# Integrator complex subunit 6 (IntS6) in Drosophila melanogaster

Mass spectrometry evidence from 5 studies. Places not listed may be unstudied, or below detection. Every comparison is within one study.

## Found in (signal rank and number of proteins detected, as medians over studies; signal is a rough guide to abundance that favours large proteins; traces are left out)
• prepupa; rank 3600 of 6900 (1 study)

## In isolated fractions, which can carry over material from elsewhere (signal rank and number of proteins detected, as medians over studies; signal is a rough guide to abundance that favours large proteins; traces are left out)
• embryo, nucleus; rank 580 of 3600 (1 study)

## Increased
• dissected guts of adult male Drosophila melanogaster | P. entomophila infection (16 h) vs uninfected | quantified only in male 16 h infected (n=5)

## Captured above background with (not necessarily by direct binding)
• anti-protein A pull-downs from cryo-milled Drosophila melanogaster embryos | NTAP-Ph pull-down vs mock pull-down | 5.9× (n=3)
• anti-FLAG pull-downs from nuclear extracts of Drosophila S2 cells | FLAG-dIntS13 wild-type pull-down vs naive cells pull-down | 35× (n=3)